## RAB28 (Ras-related protein Rab-28) in Homo sapiens [P51157]

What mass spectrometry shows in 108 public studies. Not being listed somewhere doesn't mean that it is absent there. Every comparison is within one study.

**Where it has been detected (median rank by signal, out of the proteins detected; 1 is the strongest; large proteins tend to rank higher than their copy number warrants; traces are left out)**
ovarian tumor — #120 of 8900 (1 study)
vertebra — #280 of 5700 (1 study)
skull — #300 of 5100 (1 study)
hESC-derived organoids — #390 of 7200 (1 study)
pelvis bone marrow — #490 of 5500 (1 study)
pelvis — #510 of 5400 (1 study)
vertebra bone marrow — #530 of 5400 (1 study)
mobilized peripheral blood CD34+ cells — #850 of 8300 (1 study)
skull bone marrow — #670 of 4300 (1 study)
sperm — #860 of 3300 (8 studies, middle half 610 to 1100)
EGI-1 cells — #1200 of 5800 (1 study)
KM12C cells — #1500 of 6800 (1 study)
KM12SM cells — #1500 of 6700 (1 study)
iPSC-derived dopaminergic neurons — #1900 of 8800 (1 study)
cardiac organoids — #1800 of 6600 (1 study)
mesangial cells — #2400 of 6800 (1 study)
brain endothelial cells — #2700 of 8500 (1 study)
Ewing sarcoma cells — #2600 of 7300 (1 study)
liver endothelial cells — #2800 of 8400 (1 study)
aortic endothelial cells — #2800 of 8600 (1 study)
22Rv1 cells — #2400 of 6100 (2 studies, 580 to 4200)
skin — #2200 of 5200 (1 study)
cardiac endothelial cells — #2900 of 8400 (1 study)
differentiated neural progenitor cells — #2500 of 5900 (1 study)
lung endothelial cells — #3000 of 8500 (1 study)
dentate gyrus — #2300 of 4900 (1 study)
kidney endothelial cells — #3100 of 8500 (1 study)
leukemic stem/progenitor cells — #3100 of 7800 (1 study)
substantia nigra — #2500 of 5200 (1 study)
blood outgrowth endothelial cells — #3200 of 8300 (1 study)
articular chondrocytes — #3100 of 7200 (1 study)
melanoma — #3200 of 7300 (1 study)
NCI-H660 cells — #3800 of 9500 (1 study)
telencephalic organoids — #3000 of 5900 (1 study)
left atrium — #2900 of 5300 (1 study)
testis — #3000 of 5700 (1 study)
embryonic stem cells — #3800 of 9000 (3 studies, 3600 to 5300)
synovial membrane — #3400 of 7000 (1 study)
cerebral organoids — #3600 of 7500 (3 studies, 3600 to 4700)
SW480 cells — #3700 of 7700 (2 studies, 1900 to 5400)
patient-derived tumoroids — #3400 of 6600 (1 study)
MOLT-4 cells — #3400 of 6100 (1 study)
double-positive cells — #3300 of 5800 (1 study)
Jurkat cells — #3700 of 7200 (4 studies, 3400 to 5800)
glioblastoma cells — #3600 of 6800 (2 studies, 2600 to 4700)
prefrontal cortex — #4100 of 8500 (1 study)
neurons — #3500 of 5800 (1 study)
Ishikawa cells — #4000 of 6800 (1 study)
neural progenitor cells — #4100 of 7300 (3 studies, 3100 to 4400)
white matter — #4200 of 6900 (1 study)
colorectal tumor — #5100 of 10000 (1 study)
iPSC-derived microglia — #4100 of 6500 (1 study)
HEK293T cells — #5100 of 9600 (3 studies, 1900 to 6500)
MCF7 and T47D cells — #4400 of 7400 (1 study)
iPSC-derived neuronal cells — #4600 of 7600 (1 study)
T-ALL cells — #4600 of 7500 (1 study)
Huh7 cells — #5000 of 8900 (2 studies, 4700 to 5300)
lymphoma cell lines — #5100 of 9100 (1 study)
tumor — #4300 of 6200 (1 study)
OPM-2 cells — #4900 of 8100 (1 study)
MM.1S cells — #4500 of 7000 (3 studies, 3700 to 4600)
HEK293 cells — #4900 of 8100 (6 studies, 100 to 6500)
Huh7 cells (Homo sapiens with MERS coronavirus) — #4600 of 6900 (1 study)
brain — #4400 of 6300 (1 study)
kidney — #4500 of 6400 (1 study)
HAP1 cells — #5400 of 9000 (2 studies, 5300 to 5400)
SaOS-2 cells — #4800 of 7000 (1 study)
MIA PaCa-2 cells — #5000 of 7300 (2 studies, 4000 to 5900)
OCI-Ly1 cells — #5200 of 7900 (1 study)
SH-SY5Y cells — #5700 of 9400 (2 studies, 5300 to 6000)
MV4-11 cells — #5100 of 7400 (1 study)
foreskin fibroblasts — #5600 of 9000 (1 study)
LS180 cells — #6300 of 11000 (1 study)
induced pluripotent stem cells — #5400 of 7900 (5 studies, 920 to 6600)
SK-MEL-2 cells — #5500 of 8000 (1 study)
D283 Med cells — #6300 of 9600 (1 study)
1321N1 cells — #6800 of 11000 (1 study)
iPSC-derived macrophages — #6200 of 9100 (1 study)
embryoid bodies — #6600 of 9500 (1 study)
SK-MEL-28 cells — #7000 of 11000 (1 study)
MDA-MB-468 cells — #7100 of 11000 (1 study)

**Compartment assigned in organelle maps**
cytosol, including cytoskeleton — MCF7 cells
cytosol — HEK293 cells

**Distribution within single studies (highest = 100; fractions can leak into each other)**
fractions of neural stem cells: cytosol 100, whole 85, nucleus 28
NOMO-1 cells 100, K562 cells 63, MOLM-16 cells 45

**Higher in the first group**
adrenal gland tissue from children | adrenocortical tumour vs normal adrenal tissue | 1.5× (n=32)
human acute myeloid leukaemia cells | TGS1 knockdown vs control shRNA | 1.5× (n=3)
human HEK293T cells | NDUFA8 knockout vs wild type | 1.7× (n=3)
H9 human embryonic stem cells differentiating into induced neurons by NGN2 induction | day 4 vs day 0 of neuronal differentiation | 1.5× (n=2)
H9 human embryonic stem cells differentiating into induced neurons by NGN2 induction | day 6 vs day 0 of neuronal differentiation | 1.6× (n=2)
H9 human embryonic stem cells differentiating into induced neurons by NGN2 induction | day 8 vs day 0 of neuronal differentiation | 1.6× (n=2)
H9 human embryonic stem cells differentiating into induced neurons by NGN2 induction | day 10 vs day 0 of neuronal differentiation | 1.7× (n=2)
H9 human embryonic stem cells differentiating into induced neurons by NGN2 induction | day 12 vs day 0 of neuronal differentiation | 1.5× (n=2)
human induced pluripotent stem cells 201B7 vs human dermal fibroblasts HDF1388 in culture | iPSC 201B7 vs parental dermal fibroblasts | 15× (n=3)
human KOLF2.1J iPSCs differentiated into neurons in culture | day 3 of neuronal differentiation vs undifferentiated iPSCs | 1.8× (n=5)
human MCF7 breast cancer cells | long-term estrogen-deprived (LTED) vs parental, both serum-starved and unstimulated | 2.3× (n=3)
human MCF7 breast cancer cells | long-term estrogen-deprived (LTED) cells in their own estrogen-free medium vs parental cells in normal medium | 2.9× (n=3)
human MCF7 breast cancer cells | long-term estrogen deprivation vs parental regular medium | 4.9× (n=3)
human ReNcell neural stem cells differentiated into neurons | day 8 vs day 0 of neuronal induction, 2D culture | 1.8× (n=2)
human ReNcell neural stem cells differentiated into neurons | day 18 vs day 0 of neuronal induction, 2D culture | 1.9× (n=2)
human ReNcell neural stem cells differentiated into neurons | day 3 vs day 0 of neuronal induction, 3D culture | 1.4× (n=2)
human ReNcell neural stem cells differentiated into neurons | day 8 vs day 0 of neuronal induction, 3D culture | 1.7× (n=2)
human ReNcell neural stem cells differentiated into neurons | day 18 vs day 0 of neuronal induction, 3D culture | 1.9× (n=2)

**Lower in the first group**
human A375 melanoma cells | CR-1-31-B (10 nM, 36 h) vs DMSO | quantified only in A375 DMSO (n=4)
BRAF-inhibitor-resistant human A375R melanoma cells selected with PLX4032 vs human A375 melanoma cells | BRAF-inhibitor-resistant A375R vs parental A375, both DMSO-treated | 1.6× (n=4)
human HEK293 wild-type cells | hypoxia (1% O2, 1 week) vs normoxia (21% O2) | 1.6× (n=3)
total lysate of human IMR90 lung fibroblasts | replicative senescent vs proliferative | 1.5× (n=4)
human MDA-MB-231 breast cancer cells | palbociclib (7 days) vs DMSO, in serum-containing medium | 1.5× (n=2)
human MDA-MB-231 breast cancer cells | palbociclib (7 days) vs DMSO, serum-free medium for the last 24 h | 1.4× (n=3)
human MM.1S multiple myeloma cells | pomalidomide (24 h) vs DMSO | 2.1× (n=2)
human MM.1S multiple myeloma cells | E14 (1 µM, 18 h) vs DMSO | 4.9× (n=4)
human SEM B-cell acute lymphoblastic leukemia cells carrying an auxin-inducible degron on CTCF | CTCF degradation by IAA (24 h) vs untreated | 1.4× (n=3)
human UM-Chor1 chordoma cells expressing Cas9 | TBXT-inhibiting DARPin D4 vs control DARPin E3_5, both with non-targeting sgRNA | 1.5× (n=3)

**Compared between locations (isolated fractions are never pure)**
Homo sapiens CD4+ T cells | nucleus vs cytosol, resting cells | 4.4× lower (n=3)
Homo sapiens CD4+ T cells | membrane/organelle fraction vs cytosol, resting cells | 3.3× lower (n=3)
human neural stem cells | nucleus vs whole cell input | 2.7× lower (n=4)
human neural stem cells | nucleus vs cytosol | 3.3× lower (n=4)
Homo sapiens | hSYN1::dTomato+ neurons vs SOX2::EGFP+ progenitors at day 40 | 1.3× lower (n=3)
Homo sapiens | hSYN1::dTomato+ neurons vs SOX2::EGFP+ progenitors at day 60 | 1.4× lower (n=3)
Homo sapiens | hSYN1::dTomato+ neurons vs SOX2::EGFP+ progenitors at day 90 | 1.4× lower (n=3)
Homo sapiens | hSYN1::dTomato+ neurons vs SOX2::EGFP+ progenitors at day 120 | 1.3× lower (n=3)
Homo sapiens | skull vs pelvis | 1.6× higher (n=15)

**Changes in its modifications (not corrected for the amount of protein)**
S2 phosphorylation (P51157): human PANC-1 pancreatic carcinoma cells | vvDD-IL2 vaccinia virus infection vs mock | 1.3× lower (n=4)
S4 phosphorylation (P51157): human PANC-1 pancreatic carcinoma cells | vvDD-IL2 vaccinia virus infection vs mock | 1.4× lower (n=4)